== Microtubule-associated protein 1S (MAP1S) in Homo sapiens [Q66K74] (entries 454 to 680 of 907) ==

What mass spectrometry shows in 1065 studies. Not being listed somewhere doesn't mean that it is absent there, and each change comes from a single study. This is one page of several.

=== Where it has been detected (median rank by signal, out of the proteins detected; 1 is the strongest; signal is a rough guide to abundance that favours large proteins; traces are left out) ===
• A549 cells (Homo sapiens with Severe acute respiratory syndrome coronavirus 2)	#2400 of 6000 (2 studies, 2200 to 2600)
• colon mucosa	#1900 of 3700 (4 studies, 1600 to 2300)
• LX-2 cells	#2700 of 7300 (2 studies, 2100 to 3300)
• BT-549 cells	#2600 of 7000 (3 studies, 2600 to 3400)
• triple-negative breast cancer cells	#1500 of 2300 (1 study)
• Caco-2 cells	#2400 of 6000 (4 studies, 1600 to 2700)
• placental villi (Homo sapiens with Zika virus)	#1800 of 3200 (1 study)
• soleus muscle	#2400 of 5800 (1 study)
• MUTZ-3 cells	#2100 of 4200 (1 study)
• kidney organoids	#2000 of 3800 (2 studies, 1900 to 2000)
• prostate cancer cells	#2900 of 8400 (2 studies, 2700 to 3200)
• cardiac organoids	#2300 of 5200 (2 studies, 2100 to 2500)
• kidney	#2100 of 4200 (4 studies, 1200 to 2400)
• H460 cells	#2600 of 6500 (1 study)
• 22Rv1 cells	#2500 of 6000 (5 studies, 1500 to 2600)
• ECRF24 cells	#1900 of 3300 (1 study)
• HEK293T cells (Homo sapiens with Severe acute respiratory syndrome coronavirus 2)	#2300 of 5200 (1 study)
• jejunal enteroids	#2600 of 6700 (1 study)
• H1792 cells	#1700 of 2900 (1 study)
• KGN cells	#2200 of 4600 (2 studies, 1800 to 2500)
• HEK293 Flp-In cells	#3000 of 8400 (1 study)
• MM.1S cells	#2500 of 5900 (7 studies, 1600 to 3000)
• SK-MEL-2 cells	#2600 of 6600 (1 study)
• KMS-34 cells	#2200 of 4700 (1 study)
• trigeminal ganglion	#1600 of 2300 (1 study)
• A375R cells	#2400 of 5600 (1 study)
• dorsolateral prefrontal cortex	#1700 of 2800 (1 study)
• IGROV1 cells	#2300 of 5200 (1 study)
• Calu-3 cells (Homo sapiens with Severe acute respiratory syndrome coronavirus 2)	#2800 of 7400 (3 studies, 1800 to 3300)
• thymus	#1800 of 3100 (1 study)
• SCC61 cells	#1900 of 3300 (1 study)
• HT-29 cells	#3000 of 8300 (4 studies, 2700 to 3700)
• exocrine pancreas	#2500 of 5800 (2 studies, 2300 to 2800)
• astrocytes	#2300 of 4800 (2 studies, 2200 to 2400)
• liver	#2300 of 4800 (16 studies, middle half 2000 to 2800)
• adipocytes	#2000 of 3700 (2 studies, 1600 to 2500)
• BJ fibroblasts	#1700 of 2500 (1 study)
• colorectal tumor	#2100 of 4000 (5 studies, 1500 to 2900)
• SeAx cells	#2000 of 3500 (1 study)
• Huh7 cells	#2900 of 7500 (8 studies, middle half 2500 to 3300)
• exocrine pancreas parenchyma	#1700 of 2500 (1 study)
• SaOS-2 cells	#2500 of 5400 (2 studies, 2300 to 2600)
• cardiac fibroblasts	#1900 of 3200 (2 studies, 1600 to 2200)
• LP-1 cells	#3000 of 8100 (1 study)
• SW620 cells	#2800 of 6800 (3 studies, 2300 to 3800)
• K562 cells	#2600 of 6200 (19 studies, middle half 2200 to 3300)
• left atrium	#2400 of 5300 (1 study)
• brainstem organoids	#1800 of 3000 (1 study)
• placenta	#1700 of 2500 (1 study)
• T cells	#2300 of 4800 (4 studies, 1800 to 2500)
• SCaBER cells	#2500 of 5400 (1 study)
• A549 cells	#2800 of 6900 (21 studies, middle half 2500 to 3200)
• OVCAR-3 cells	#3200 of 8700 (2 studies, 3100 to 3200)
• BT-20 cells	#3000 of 8100 (1 study)
• HaCaT cells	#3100 of 8400 (3 studies, 3000 to 3600)
• gingival crevicular fluid (Homo sapiens with microbial community)	#1700 of 2500 (1 study)
• neuroblastoma cells	#2100 of 3800 (1 study)
• LM2 cells	#2900 of 7400 (1 study)
• left ventricle	#2700 of 6200 (3 studies, 2600 to 3300)
• ovarian clear cell carcinoma cells	#2700 of 6100 (1 study)
• Huh7 cells (Homo sapiens with SARS coronavirus)	#2700 of 6500 (1 study)
• HEL92.1.7 cells	#2600 of 5800 (1 study)
• HCT-15 cells	#2600 of 5900 (2 studies, 1800 to 3500)
• keratinocytes	#2200 of 4200 (3 studies, 2100 to 2700)
• HUVEC-CS cells	#2600 of 5900 (1 study)
• CD3+ T cells	#1900 of 3100 (1 study)
• Huh7 cells (Homo sapiens with Severe acute respiratory syndrome coronavirus 2)	#2600 of 5900 (2 studies, 2100 to 3200)
• iPSC-derived astrocytes	#2800 of 6800 (4 studies, 1900 to 4700)
• ML-2 cells	#2600 of 5800 (1 study)
• stem cell-derived islets	#2400 of 4700 (1 study)
• trophoblast stem cells	#2500 of 5200 (2 studies, 2100 to 2900)
• intestine	#1800 of 2600 (1 study)
• OE33 cells	#2600 of 5500 (1 study)
• colorectal adenoma	#2500 of 5200 (2 studies, 2300 to 2700)
• aortic smooth muscle cells	#2500 of 5300 (1 study)
• SW480 cells	#2900 of 6700 (8 studies, middle half 2400 to 3100)
• GP2d cells	#2800 of 6200 (1 study)
• OECM-1 cells	#2900 of 6700 (1 study)
• PEER cells	#2000 of 3400 (1 study)
• induced hepatocytes	#2700 of 5900 (1 study)
• KARPAS-45 cells	#2000 of 3400 (1 study)
• Caki-2 cells	#2000 of 3300 (1 study)
• articular chondrocytes	#3000 of 7200 (1 study)
• MIA PaCa-2 cells	#2800 of 6100 (8 studies, middle half 2100 to 2800)
• granulosa cells	#2500 of 5200 (2 studies, 2200 to 2900)
• MelJuSo cells	#2500 of 5000 (2 studies, 1800 to 3200)
• SUM159PT cells	#2600 of 5600 (5 studies, 2000 to 3300)
• JeKo-1 cells	#2600 of 5500 (1 study)
• HPB-ALL cells	#2000 of 3200 (1 study)
• NBL-S cells	#2200 of 3900 (1 study)
• neuroepithelial stem cells	#2000 of 3200 (1 study)
• A2780 cells	#3100 of 7300 (3 studies, 3000 to 3400)
• AC16 cells	#2900 of 6500 (2 studies, 2800 to 3000)
• occipital artery	#2300 of 4200 (1 study)
• N/TERT keratinocytes	#2500 of 4700 (1 study)
• cytotrophoblast progenitor cells	#1900 of 2900 (1 study)
• HD-MB03 cells	#2400 of 4300 (2 studies, 1800 to 3000)
• astrocytes (Homo sapiens with Severe acute respiratory syndrome coronavirus 2)	#2700 of 5600 (1 study)
• HMEC-1 cells	#2100 of 3300 (1 study)
• frontal lobe	#2000 of 2900 (1 study)
• liver spheroids	#2800 of 5900 (1 study)
• CCRF-CEM cells	#2200 of 3600 (1 study)
• SU.86.86 cells	#3300 of 7900 (1 study)
• HSB-2 cells	#2100 of 3300 (1 study)
• VCaP cells	#2900 of 6300 (2 studies, 2400 to 3400)
• P12-ICHIKAWA cells	#2100 of 3300 (1 study)
• T47D cells	#2800 of 5600 (5 studies, 1600 to 3400)
• subcutaneous adipose tissue	#2600 of 4800 (2 studies, 2500 to 2700)
• LOUCY cells	#2200 of 3600 (1 study)
• NCI-H1975 cells	#3300 of 7900 (1 study)
• temporal artery	#2400 of 4200 (1 study)
• A431/CCKBR cells	#2200 of 3500 (1 study)
• HFF-1 cells (Homo sapiens with Monkeypox virus)	#2000 of 3000 (1 study)
• KYSE-270 cells	#3400 of 8300 (1 study)
• hepatocyte spheroids	#2300 of 3700 (1 study)
• CaOV3 cells	#2600 of 5000 (1 study)
• Huh7 xenograft tumor (Homo sapiens with Mus musculus)	#2500 of 4400 (1 study)
• BT-474 cells	#2800 of 5800 (4 studies, 2400 to 3800)
• RERF-LC-KJ cells	#2100 of 3300 (1 study)
• HepG2 cells	#3200 of 7200 (15 studies, middle half 2500 to 3800)
• HEL cells	#2800 of 5500 (1 study)
• MCF7-TR cells	#2100 of 3100 (1 study)
• pancreatic stellate cells	#2400 of 4200 (1 study)
• hepatocytes	#2400 of 4100 (3 studies, 2200 to 3100)
• colorectal cancer organoids	#3000 of 6300 (2 studies, 2800 to 3200)
• Calu-3 cells	#3300 of 7400 (2 studies, 3200 to 3300)
• MCF-7 cells	#3100 of 6900 (13 studies, middle half 2400 to 3600)
• H4 neuroglioma cells	#2200 of 3500 (1 study)
• cerebellum	#2300 of 3700 (5 studies, 1400 to 2600)
• hepatocyte-like cells	#2200 of 3300 (1 study)
• 451Lu cells	#2400 of 4000 (1 study)
• MO3.13 cells	#2100 of 3200 (1 study)
• HMy2.C1R cells	#3400 of 7700 (1 study)
• KM12SM cells	#3100 of 6700 (1 study)
• vertebra bone marrow	#2800 of 5400 (1 study)
• H226 cells	#2200 of 3100 (1 study)
• colon goblet cells	#3200 of 6800 (1 study)
• proximal tubular epithelial cells	#3100 of 6400 (1 study)
• differentiated neurons	#2200 of 3200 (1 study)
• parietal cortex	#2300 of 3700 (1 study)
• kidney tubules	#2700 of 5000 (1 study)
• Purkinje cells	#2300 of 3400 (1 study)
• OV231 cells	#3300 of 7200 (1 study)
• Panc-1 cells	#3100 of 6600 (5 studies, 2200 to 3900)
• Huh7 cells (Homo sapiens with MERS coronavirus)	#3200 of 6900 (1 study)
• tumor pericytes	#2900 of 5600 (1 study)
• SNU-387 cells	#3100 of 6300 (2 studies, 3000 to 3200)
• BeWo b30 cells	#2300 of 3400 (1 study)
• SQ20B cells	#2200 of 3200 (1 study)
• skeletal muscle	#2700 of 4700 (3 studies, 2500 to 2700)
• BE(2)-C cells	#2900 of 5400 (2 studies, 2400 to 3400)
• A1847 cells	#2600 of 4400 (1 study)
• cardiac microtissue	#2300 of 3300 (1 study)
• rectal cancer	#2500 of 4000 (1 study)
• temporal lobe	#2400 of 3800 (1 study)
• ES-2 cells	#2800 of 4800 (1 study)
• Ewing sarcoma cells	#3400 of 7300 (1 study)
• A549-ACE2 cells (Homo sapiens with Severe acute respiratory syndrome coronavirus 2)	#3000 of 5700 (3 studies, 2600 to 3400)
• vertebra	#3000 of 5700 (1 study)
• astrocytes (Homo sapiens with Human immunodeficiency virus 1 with Severe acute respiratory syndrome coronavirus 2)	#3000 of 5600 (1 study)
• skin tumor	#3200 of 6500 (1 study)
• NIH:OVCAR-3 cells	#2800 of 4900 (1 study)
• CD4+ T cells	#3500 of 7700 (2 studies, 2200 to 4900)
• skull	#2900 of 5100 (1 study)
• A549-ACE2 cells	#3000 of 5700 (3 studies, 2800 to 3800)
• skull bone marrow	#2700 of 4300 (1 study)
• glioblastoma stem cells	#2400 of 3400 (1 study)
• BLM cells	#3600 of 7700 (1 study)
• aortic valve	#2500 of 3800 (1 study)
• urothelial cells (Homo sapiens with BK polyomavirus)	#3600 of 7500 (1 study)
• nasal epithelium ALI culture	#2700 of 4300 (1 study)
• brainstem	#2600 of 4000 (1 study)
• A431 cells	#3700 of 8000 (2 studies, 3400 to 4000)
• pelvis	#3100 of 5400 (1 study)
• A549 cells (Homo sapiens with Human adenovirus C serotype 5)	#3100 of 5600 (1 study)
• CD8+ CAR-T cells	#3300 of 6400 (1 study)
• C-28/I2 cells	#2600 of 3800 (1 study)
• NLF cells	#2500 of 3600 (1 study)
• nasal epithelium ALI culture (Homo sapiens with Severe acute respiratory syndrome coronavirus 2)	#2800 of 4300 (1 study)
• urothelial cells	#3600 of 7500 (1 study)
• PEO1 cells	#3300 of 6300 (1 study)
• IMR-90 cells	#3700 of 7500 (1 study)
• KURAMOCHI cells	#3000 of 5100 (1 study)
• HPNE cells	#3000 of 4900 (1 study)
• occipital cortex	#2600 of 3800 (1 study)
• sperm	#3400 of 6300 (2 studies, 2800 to 4000)
• jejunal mucosa	#3500 of 6400 (1 study)
• DAOY cells	#3300 of 5900 (2 studies, 2800 to 3900)
• EGI-1 cells	#3400 of 5800 (1 study)
• limbal epithelial stem cells	#2800 of 4100 (1 study)
• SK-MEL-239 cells	#3100 of 4700 (1 study)
• JHOC-5 cells	#3700 of 6900 (2 studies, 3200 to 4300)
• primary hepatocytes	#3300 of 5400 (2 studies, 3000 to 3600)
• organotypic epidermis	#3700 of 6700 (1 study)
• jejunal enterocytes	#3600 of 6200 (1 study)
• myocardium	#3600 of 6000 (1 study)
• HaCaT cells (Homo sapiens with Human alphaherpesvirus 1)	#3500 of 5800 (1 study)
• pelvis bone marrow	#3400 of 5500 (1 study)
• differentiated neural progenitor cells	#3600 of 5900 (1 study)
• SK-N-BE(2)-C cells	#3200 of 4700 (1 study)
• transplanted colon organoids	#3300 of 4700 (1 study)
• NCI-H292 cells	#3700 of 6000 (1 study)
• A549-ACE2 cells (Homo sapiens with Severe acute respiratory syndrome-related coronavirus)	#3700 of 5700 (1 study)
• HMC3 cells	#4400 of 8100 (2 studies, 3800 to 5000)
• VL-17A cells	#3900 of 6100 (1 study)
• skin organoid epidermis	#4400 of 7100 (1 study)
• LS180 cells	#6700 of 11000 (1 study)

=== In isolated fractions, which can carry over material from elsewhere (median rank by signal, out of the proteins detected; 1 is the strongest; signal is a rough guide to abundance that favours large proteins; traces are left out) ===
• U2OS cells, mitochondria	#190 of 2100 (1 study)
• HEK293 cells, polysome fractions 11-20	#200 of 2300 (1 study)
• MDA-MB-231 cells, sheddome supernatant	#310 of 2100 (1 study)
• iPSC-derived cortical neurons, insoluble fraction	#480 of 3200 (1 study)
• HEK293 cells, polysome fractions 9-10	#620 of 2900 (1 study)
• fibroblasts, organelles (Homo sapiens with Murine respirovirus)	#1000 of 6700 (1 study)
• cerebral cortex, microvessels	#1000 of 6100 (1 study)
• fibroblasts, organelles	#1100 of 6700 (1 study)
• cerebral cortex, synaptoneurosomes	#970 of 5400 (1 study)
• angular gyrus, Sarkosyl-soluble fraction	#840 of 4000 (1 study)
• retina, lysis buffer extract	#1000 of 4400 (1 study)
• engineered vascular tissue, ECM-enriched extract (guanidine)	#1300 of 7800 (1 study)
• HEK293F cells, cytoplasm	#1200 of 5700 (1 study)
• NCCIT cells, membranes	#1000 of 3400 (1 study)
• BLaER1 cells, chromatin	#1200 of 4800 (1 study)
• fibroblasts, cytosol	#1400 of 6100 (1 study)
• engineered vascular tissue, soluble extract	#1700 of 8100 (1 study)
• fibroblasts, cytosol (Homo sapiens with Murine respirovirus)	#1500 of 5900 (1 study)
• angular gyrus, sarkosyl-insoluble fraction	#1700 of 7500 (1 study)
• iPSC-derived cardiac fibroblast matrix, decellularized extracellular matrix	#1600 of 5700 (1 study)